# Triticum aestivum LOC123148040, Elongation factor 1-gamma 2

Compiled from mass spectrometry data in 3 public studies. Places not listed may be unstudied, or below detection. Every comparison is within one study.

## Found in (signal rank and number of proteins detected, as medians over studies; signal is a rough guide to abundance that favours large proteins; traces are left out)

- sourdough (microbial community with Triticum aestivum)  #120 of 2500 (1 study)
- wheat flour  #110 of 1900 (1 study)
- sourdough bread (microbial community with Triticum aestivum)  #130 of 1800 (1 study)
- yeast bread (Triticum aestivum with Saccharomyces cerevisiae)  #160 of 1400 (1 study)
- root  #340 of 6100 (1 study)
- leaf  #950 of 4100 (1 study)

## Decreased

- drought (20% PEG-6000, 8 days) vs control — leaves of hydroponically grown wheat seedlings (cultivar Leningradskaya 6) — 1.4-fold (n=3)